Protein-L-isoaspartate O-methyltransferase (pcm), Pseudomonas aeruginosa

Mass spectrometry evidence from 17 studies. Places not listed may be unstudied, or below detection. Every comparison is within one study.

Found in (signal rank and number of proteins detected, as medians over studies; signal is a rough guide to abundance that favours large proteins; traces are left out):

cultured cells (Pseudomonas aeruginosa with Pseudomonas phage phiKZ) — rank 1100 of 3300 (1 study)
cultured cells — rank 1300 of 2800 (16 studies, middle half 1000 to 1400)
intracellular in epithelial cells (Pseudomonas aeruginosa with Homo sapiens) — rank 2500 of 4200 (1 study)
cultured cells (Pseudomonas aeruginosa with Pseudomonas phage WCHPA-P1) — rank 2300 of 3400 (1 study)

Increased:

Pseudomonas aeruginosa UCBPP-PA14 cells in MOPS minimal medium; nutrient-replete growth vs 48 h nitrogen starvation: 2x (n=4)

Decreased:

Pseudomonas aeruginosa clinical isolate LESB58 grown in cation-adjusted Mueller-Hinton broth; carbenicillin (4 h) vs untreated 4 h control: 1.6x (n=4)